PTS system N-acetylglucosamine-specific EIICB component (nagP), Bacillus subtilis [O34521]

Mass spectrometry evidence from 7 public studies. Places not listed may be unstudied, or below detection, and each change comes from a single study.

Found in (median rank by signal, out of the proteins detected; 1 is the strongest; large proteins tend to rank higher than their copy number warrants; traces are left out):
* spores and germinating cells [#610 of 1500 (1 study)]
* cultured cells [#1000 of 1700 (5 studies, 930 to 1200)]
* pellicle biofilm [#1600 of 2500 (1 study)]

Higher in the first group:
* Bacillus subtilis cultures grown in LB medium at 37 °C | 30 min at 54 °C vs before heat shock, wild type | 3.3× (n=3)
* Bacillus subtilis cultures grown in LB medium at 37 °C | 60 min at 54 °C vs before heat shock, wild type | 2.4× (n=3)

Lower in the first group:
* Bacillus subtilis strain 168 (KM0) cells grown in mineral salt medium | 75 g/L surfactin (10 min) vs untreated | 1.6× (n=3)